**Equus caballus NUP205 (Nucleoporin 205)**

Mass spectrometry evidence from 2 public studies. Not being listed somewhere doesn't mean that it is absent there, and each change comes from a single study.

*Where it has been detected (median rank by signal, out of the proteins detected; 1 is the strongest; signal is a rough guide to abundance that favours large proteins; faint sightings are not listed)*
  deep digital flexor tendon  no. 920 of 3900 (1 study)
  superficial digital flexor tendon  no. 1400 of 4600 (1 study)
  common digital extensor tendon  no. 1700 of 3800 (1 study)
  myofibroblasts  no. 2100 of 3200 (1 study)